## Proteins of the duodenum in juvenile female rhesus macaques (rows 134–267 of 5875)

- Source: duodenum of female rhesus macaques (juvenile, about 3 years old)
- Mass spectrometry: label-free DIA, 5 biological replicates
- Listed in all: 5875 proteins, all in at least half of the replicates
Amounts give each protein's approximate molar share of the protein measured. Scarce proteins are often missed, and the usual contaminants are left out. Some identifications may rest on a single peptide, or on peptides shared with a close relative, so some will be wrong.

134. LDHA, L-lactate dehydrogenase — 1000 ppm
135. ATP1A1, Sodium/potassium-transporting ATPase subunit alpha — 1000 ppm
136. EGK_14156, Caldesmon — 1000 ppm
137. LOC715623, Aldo-keto reductase family 7 member A3 — 1000 ppm
138. SELENBP1, Methanethiol oxidase — 1000 ppm
139. ATP1B1, Sodium/potassium-transporting ATPase subunit beta — 990 ppm
140. ALDH1L1, 10-formyltetrahydrofolate dehydrogenase — 990 ppm
141. F7HUG3 — 970 ppm
142. F7GIC0, VWFD domain-containing protein — 970 ppm
143. EGK_14307, Protein disulfide-isomerase — 960 ppm
144. VIL1, Villin-1 — 950 ppm
145. RAB1B, small monomeric GTPase — 940 ppm
146. DAK, Triokinase/FMN cyclase — 940 ppm
147. HNRNPK, Heterogeneous nuclear ribonucleoprotein K — 940 ppm
148. CCT3, T-complex protein 1 subunit gamma — 920 ppm
149. CES2, Carboxylic ester hydrolase — 910 ppm
150. RPS27A, Ubiquitin-ribosomal protein eS31 fusion protein — 910 ppm
151. AKR1E2, 1,5-anhydro-D-fructose reductase — 900 ppm
152. EGK_17828, Isocitrate dehydrogenase [NADP] — 890 ppm
153. EGK_08670, Keratin, type I cytoskeletal 20 — 850 ppm
154. LOC711061, Alcohol dehydrogenase 1B (class I), beta polypeptide — 850 ppm
155. TUBB2B, Tubulin beta chain — 850 ppm
156. F6QQP0, Ig-like domain-containing protein — 850 ppm
157. MAOA, Amine oxidase — 850 ppm
158. A0A1D5Q361 — 850 ppm
159. UQCRC1, Cytochrome b-c1 complex subunit 1, mitochondrial — 840 ppm
160. DONSON, ATP synthase peripheral stalk subunit OSCP, mitochondrial — 840 ppm
161. TPM3, Tropomyosin alpha-3 chain isoform 2 — 830 ppm
162. CNDP1, Cytosolic non-specific dipeptidase — 820 ppm
163. CES1, Carboxylic ester hydrolase — 820 ppm
164. KRT20, Keratin, type I cytoskeletal 20 — 820 ppm
165. EGK_07584, Transitional endoplasmic reticulum ATPase — 800 ppm
166. EGK_14701, RNA helicase — 800 ppm
167. F7HCD8 — 800 ppm
168. SI, Sucrase-isomaltase — 790 ppm
169. A0A1D5QVT4 — 790 ppm
170. A0A1D5QCV8 — 790 ppm
171. SFN, 14-3-3 protein sigma — 780 ppm
172. SLC25A3, Solute carrier family 25 member 3 — 780 ppm
173. GSTO1, Glutathione S-transferase omega — 780 ppm
174. SERPINA1, Alpha-1-antitrypsin — 770 ppm
175. LOC106996346, Small ribosomal subunit protein uS2 — 770 ppm
176. F7HB63, SRCR domain-containing protein — 770 ppm
177. ETFB, Electron transfer flavoprotein subunit beta — 770 ppm
178. A0A1D5RD06 — 760 ppm
179. PGK1, Phosphoglycerate kinase — 750 ppm
180. APOA1, Apolipoprotein A-I — 750 ppm
181. F7AG60 — 740 ppm
182. PIGR, Polymeric immunoglobulin receptor — 740 ppm
183. COTL1, Coactosin-like protein — 730 ppm
184. TUFM, Elongation factor Tu — 720 ppm
185. A0A1D5RK31 — 720 ppm
186. LOC705178, Cytochrome b-c1 complex subunit Rieske, mitochondrial — 720 ppm
187. VDAC2, Non-selective voltage-gated ion channel VDAC2 — 720 ppm
188. LOC114677048, trypsin — 710 ppm
189. EGK_19750, Prosaposin — 710 ppm
190. CLCA2, Calcium-activated chloride channel regulator 1 — 710 ppm
191. A0A1D5R4U5 — 700 ppm
192. IFITM10, Cathepsin D — 700 ppm
193. HSPA1B, Heat shock 70 kDa protein 1A/1B — 700 ppm
194. SUCLG1, Succinate--CoA ligase [ADP/GDP-forming] subunit alpha, mitochondrial — 700 ppm
195. A0A1D5QQ23 — 690 ppm
196. ACO2, Aconitate hydratase, mitochondrial — 690 ppm
197. YWHAE, 14-3-3 protein epsilon — 690 ppm
198. PCBP2, Poly(rC) binding protein 2 — 690 ppm
199. I0FIM4 — 690 ppm
200. MYH9, Myosin-9 — 690 ppm
201. Q9TS71, CALRETICULIN=RUBELLA virus RNA binding protein — 680 ppm
202. F6TVL9 — 680 ppm
203. A0A1D5QBY1 — 680 ppm
204. PRKDC, DNA-dependent protein kinase catalytic subunit — 670 ppm
205. WDR1, WD repeat-containing protein 1 — 670 ppm
206. A0A1D5R005 — 670 ppm
207. GOT2, Aspartate aminotransferase — 670 ppm
208. RAN, GTP-binding nuclear protein Ran — 660 ppm
209. A0A1D5QRL3 — 660 ppm
210. CRIP1, Cysteine-rich protein 1 — 660 ppm
211. RAC1, small monomeric GTPase — 660 ppm
212. HSPA9, Stress-70 protein, mitochondrial — 660 ppm
213. EGK_12648, Zymogen granule membrane protein 16 — 650 ppm
214. LOC114669858, Creatine kinase U-type, mitochondrial — 650 ppm
215. F7FKY6 — 640 ppm
216. APC, Adenomatous polyposis coli protein — 640 ppm
217. PGAM1, Phosphoglycerate mutase — 640 ppm
218. COX6B1, Cytochrome c oxidase subunit 6B1 — 640 ppm
219. RPLP2, Large ribosomal subunit protein P2 — 640 ppm
220. HADH, Hydroxyacyl-coenzyme A dehydrogenase, mitochondrial — 620 ppm
221. YWHAB, 14-3-3 protein beta/alpha — 620 ppm
222. A0A1D5R2J4 — 600 ppm
223. AKR1B1, Aldo-keto reductase family 1 member B — 600 ppm
224. F7HKV9 — 600 ppm
225. DDX17, RNA helicase — 590 ppm
226. DDT, D-dopachrome decarboxylase — 590 ppm
227. H9H2N4 — 590 ppm
228. NCL, Nucleolin — 580 ppm
229. HNRNPU, Heterogeneous nuclear ribonucleoprotein U — 580 ppm
230. GCN1, 60S acidic ribosomal protein P0 — 580 ppm
231. A0A1D5QA62 — 580 ppm
232. I2CUW4 — 570 ppm
233. RPL6, 60S ribosomal protein L6 — 570 ppm
234. NASP, Nuclear autoantigenic sperm protein — 570 ppm
235. EGK_05496, C-type lectin domain-containing protein — 570 ppm
236. CYCS, Cytochrome c — 560 ppm
237. A0A1D5QNS3 — 560 ppm
238. ATP5MF, Pentatricopeptide repeat-containing protein 1, mitochondrial — 560 ppm
239. RDX, Radixin — 550 ppm
240. MRPL10, Large ribosomal subunit protein uL10m — 550 ppm, detected in 4 of 5
241. F7HJS5 — 550 ppm
242. HNRNPH1, Heteroous nuclear ribonucleoprotein H1 — 550 ppm
243. MYL1, Myosin light chain 1/3, skeletal muscle isoform — 540 ppm
244. A0A1D5Q5N4 — 540 ppm
245. EIF4A2, RNA helicase — 540 ppm
246. FABP5, Fatty acid binding protein 5 — 540 ppm
247. A0A1D5QDB6 — 540 ppm
248. LOC714689, Nuclear factor NF-kappa-B p100 subunit — 540 ppm
249. A0A1D5QR26 — 530 ppm
250. F6ZCC4 — 530 ppm
251. F6QN95 — 530 ppm
252. SDHA, Succinate dehydrogenase [ubiquinone] flavoprotein subunit, mitochondrial — 530 ppm
253. SYNM, Synemin isoform A — 530 ppm
254. HSPCA, Heat shock 90kDa protein 1, alpha — 530 ppm
255. PRELP, Prolargin — 520 ppm
256. FBP1, Fructose-1,6-bisphosphatase 1 — 520 ppm
257. TLN1, Talin 1 — 520 ppm
258. LCP1, Lymphocyte cytosolic protein 1 — 520 ppm
259. CBR1, Carbonyl reductase (NADPH) — 520 ppm
260. F7FNK7, 40S ribosomal protein S25 — 520 ppm
261. RAB6A, small monomeric GTPase — 510 ppm
262. RAB33B, small monomeric GTPase — 510 ppm
263. PRDX6, Peroxiredoxin-6 — 510 ppm
264. F6WA43, Uncharacterized protein — 510 ppm
265. TXNDC5, Thioredoxin domain-containing protein 5 — 510 ppm
266. A0A1D5QKU6 — 510 ppm
267. A0A1D5RDJ3 — 510 ppm